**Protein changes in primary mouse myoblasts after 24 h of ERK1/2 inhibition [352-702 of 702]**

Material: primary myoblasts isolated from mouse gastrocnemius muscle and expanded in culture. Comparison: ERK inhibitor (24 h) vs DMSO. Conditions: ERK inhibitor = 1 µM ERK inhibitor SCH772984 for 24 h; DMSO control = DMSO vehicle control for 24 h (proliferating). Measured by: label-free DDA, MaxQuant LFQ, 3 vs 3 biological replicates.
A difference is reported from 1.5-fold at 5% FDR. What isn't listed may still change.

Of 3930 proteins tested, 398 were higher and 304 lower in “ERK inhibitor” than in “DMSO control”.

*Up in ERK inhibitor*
Gene	Fold
Gatm	3.1×
Creld1	3×
Itga7	3×
Gprc5b	3×
Myadm	3×
Ubxn4	2.9×
Septin5	2.9×
Itm2a	2.9×
Fdft1	2.9×
Pbxip1	2.9×
Nes	2.9×
Sptan1	2.9×
Slc6a6	2.8×
Jph2	2.8×
Stom	2.8×
Them6	2.8×
Ccdc134	2.8×
Gys1	2.8×
Flnc	2.8×
Itgb6	2.7×
Pld3	2.7×
Parl	2.7×
Timp2	2.7×
Dhcr24	2.7×
Larp4b	2.7×
Tspo	2.7×
Dnajb2	2.7×
Acsl3	2.7×
Bicd2	2.7×
App	2.6×
Tmem120b	2.6×
Camk2a	2.6×
Acadl	2.6×
Sptbn1	2.6×
Sync	2.6×
Kras	2.6×
Cacna2d1	2.6×
Mcu	2.6×
Mef2a/Mef2c	2.6×
Utrn	2.6×
Gpc1	2.5×
Tmem65	2.5×
Cltb	2.5×
Fxr1	2.5×
Dag1	2.5×
Itgb1	2.5×
Klhl13	2.5×
Macrod1	2.5×
Fzd2/Fzd7	2.4×
Ece1	2.4×
Lgmn	2.4×
Ebp	2.4×
Prrc2b	2.4×
Rtn4	2.4×
Fads3	2.4×
Atp6v0a1	2.4×
Sparc	2.4×
Sccpdh	2.4×
Myo10	2.4×
Dhcr7	2.4×
Fyttd1	2.4×
Prkar2a	2.3×
Jup	2.3×
Angptl2	2.3×
Pakap	2.3×
Rtn2	2.3×
Map7d1	2.3×
Acadm	2.3×
Vps45	2.3×
Slc29a1	2.3×
Chrng	2.3×
Slc12a2	2.3×
Plec	2.3×
Tom1	2.3×
Esyt1	2.2×
Hspg2	2.2×
Cemip2	2.2×
Reep1	2.2×
Slc15a4	2.2×
Lrpap1	2.2×
Chchd2	2.2×
Use1	2.2×
Aif1l	2.2×
Tmem109	2.2×
Tmx4	2.2×
Dmpk	2.2×
Cd81	2.2×
Msmo1	2.2×
Cyb5r1	2.2×
Slc37a2	2.2×
Sypl1	2.1×
Akap9	2.1×
Abcg2	2.1×
Smurf1	2.1×
Chrnd	2.1×
Selenos	2.1×
Tspan3	2.1×
Acsl1	2.1×
Dbn1	2.1×
Reep5	2.1×
Cacna1s	2.1×
Pdlim7	2.1×
Lss	2.1×
Epb41l3	2.1×
Abcb6	2.1×
Ppp1r12a	2.1×
Anxa7	2.1×
Svil	2×
Rnf11	2×
Jam3	2×
Saraf	2×
Micu1	2×
Kif1b/Kif1a	2×
Stx16	2×
Ddah2	2×
Ctsd	2×
Cd82	2×
Atp2a2	2×
Cd109	2×
Ghitm	2×
Gaa	2×
Lrrfip2	1.9×
Ybx3	1.9×
Cyp51a1	1.9×
Pttg1ip	1.9×
Lrrn1	1.9×
Rab10	1.9×
Glg1	1.9×
Peds1	1.9×
Col1a2	1.9×
P4ha1	1.9×
Myo1c	1.9×
Tapt1	1.9×
Dnajc5	1.9×
Kiaa2013	1.9×
Nras	1.9×
Cds2	1.9×
Anxa11	1.9×
Rbm38/Rbm24	1.9×
Lpcat3	1.9×
Rmdn1	1.9×
Mtfr1l	1.8×
Chrnb1	1.8×
Anxa3	1.8×
Vamp8	1.8×
Micu2	1.8×
Chrna1	1.8×
Celf2	1.8×
Acadvl	1.8×
Cttn	1.8×
Minpp1	1.8×
Ggcx	1.8×
Naca	1.8×
Dhrs1	1.8×
Tex264	1.8×
Rpl37	1.8×
Mical2	1.8×
B4gat1	1.8×
Uba52/Ubb/Ubc	1.8×
Actn1	1.8×
Cthrc1	1.8×
Rhob	1.8×
Tpp1	1.8×
Coa3	1.8×
Stim2	1.8×
Ube4a	1.8×
Atl2	1.8×
Zbtb20	1.8×
Slc25a20	1.8×
Golga3	1.7×
Hexa	1.7×
Armcx3	1.7×
Stxbp3	1.7×
Itga5	1.7×
Crat	1.7×
Surf4	1.7×
Cox17	1.7×
Tmem43	1.7×
Tecr	1.7×
Maoa	1.7×
Bnip1	1.7×
Dst	1.7×
Rraga/Rragb	1.7×
Sacm1l	1.7×
Rab5a	1.7×
Plbd2	1.7×
Strn3	1.7×
Mff	1.7×
Scarb2	1.7×
Fam98a	1.7×
Apool	1.7×
Stx7	1.7×
Relch	1.7×
Dnajb12	1.7×
Slc27a4	1.7×
Flot1	1.6×
Purb	1.6×
Slc44a2	1.6×
Fis1	1.6×
Yif1b	1.6×
Actg1	1.6×
Lama1	1.6×
P4ha2	1.6×
Oxct1	1.6×
Dnajc3	1.6×
Anxa4	1.6×
Aldh6a1	1.6×
Dnajb11	1.6×
Golga2	1.6×
Npc1	1.6×
Asah1	1.6×
Rab1a	1.6×
Tmem214	1.6×
Clptm1	1.6×
Fxr2	1.6×
Rpl37a	1.6×
Farp1	1.6×
Rtn1	1.6×
Ubap2l	1.6×
Rab18	1.6×
Gpx7	1.6×
Rab6a/Rab6b	1.6×
Agpat4	1.6×
Pura	1.6×
Sel1l	1.6×
Sdf2	1.6×
Clybl	1.6×
Nufip2	1.6×
Msi2	1.5×
Rps26	1.5×
Cdh2	1.5×
Lgals3	1.5×
Rps17	1.5×
Rps23	1.5×
Rpl7	1.5×
Fkbp10	1.5×
Rpl36a	1.5×
Serbp1	1.5×
Larp1	1.5×
Lamp2	1.5×
Stx4	1.5×
Erp29	1.5×
Bak1	1.5×
Plod2	1.5×
Cyb5r3	1.5×
Nid1	1.5×
Stt3b	1.5×
Slc25a11	1.5×
Lamc1	1.5×
Ybx1	1.5×

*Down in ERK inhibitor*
Gene	Fold
Gnb4	2×
Cpsf4	2×
Rab23	2×
Pwp2	2×
Sting1	2×
Myo1b	2×
Wdr3	2×
Ociad2	2×
Ddx21	2×
Itgb4	2×
Riox1	2×
Ppp1cc	2×
Znf629	2×
Wdr46	2×
Ctsl	2×
Phf14	2×
Atic	2×
Dek	2×
Rrp1	2×
Fen1	2×
Pbrm1	2×
Mif	1.9×
Cbx3	1.9×
Med4	1.9×
Polr2c	1.9×
Nolc1	1.9×
Marcksl1	1.9×
Cebpz	1.9×
Cluh	1.9×
Ppid	1.9×
Ahctf1	1.9×
Nol6	1.9×
Nepro	1.9×
Snx9	1.9×
Luc7l	1.9×
Dnajc8	1.9×
Smarcb1	1.9×
Polr1c	1.9×
Nudc	1.8×
Atrx	1.8×
Ints10	1.8×
Ruvbl1	1.8×
Myo5a	1.8×
Utp18	1.8×
Pfas	1.8×
Mybbp1a	1.8×
Ddx24	1.8×
Ddx27	1.8×
Pdcd11	1.8×
Cdc40	1.8×
Ank3	1.8×
Utp3	1.8×
Fkbp4	1.8×
Ran	1.8×
Ndc1	1.8×
Tbl1x	1.8×
Ppp1r18	1.8×
Polr2e	1.8×
Sumo2	1.8×
Hmga2	1.8×
Ruvbl2	1.7×
Smarcc1	1.7×
Bud31	1.7×
Actl6a	1.7×
Impdh2	1.7×
Rrp7a	1.7×
Aaas	1.7×
Hnrnpa0	1.7×
Snrpe	1.7×
Smarca5	1.7×
Rbbp5	1.7×
Eny2	1.7×
Mta1	1.7×
Ipo7	1.7×
Bysl	1.7×
Prmt5	1.7×
Ppil1	1.7×
Fbl	1.7×
Psip1	1.7×
Grwd1	1.6×
Lsm2	1.6×
Rbbp4	1.6×
Ube2d3/Ube2d2	1.6×
Smarce1	1.6×
Acsf2	1.6×
Numa1	1.6×
Suclg2	1.6×
H3c1	1.6×
Dhx9	1.6×
Nhp2	1.6×
Nup37	1.6×
Nup214	1.6×
Ppp1r10	1.6×
Ddx54	1.5×
Coro1c	1.5×
Ilf3	1.5×
Hdac2	1.5×
Nup98	1.5×
Dhx15	1.5×
Eif5a	1.5×
Pelp1	1.5×